Danio rerio pgm2 (Phosphoglucomutase-2)

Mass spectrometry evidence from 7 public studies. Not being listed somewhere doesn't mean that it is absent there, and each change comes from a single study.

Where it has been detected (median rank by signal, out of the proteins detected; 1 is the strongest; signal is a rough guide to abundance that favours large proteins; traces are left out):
liver [no. 840 of 5200 (1 study)]
PAC2 cells [no. 1000 of 6400 (1 study)]
sperm [no. 1000 of 4700 (1 study)]
larval trunk [no. 2400 of 5700 (1 study)]
eye [no. 1800 of 2700 (1 study)]
atrium [no. 3200 of 5300 (1 study)]
ventricle [no. 3300 of 5000 (1 study)]

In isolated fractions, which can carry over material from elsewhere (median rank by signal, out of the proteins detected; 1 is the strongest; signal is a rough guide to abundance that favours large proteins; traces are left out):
lens, cortex [no. 79 of 1600 (1 study)]
lens, nucleus [no. 92 of 1500 (1 study)]

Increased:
whole eyes of adult zebrafish | bbs1 knockout vs wild type | 1.9× (n=4)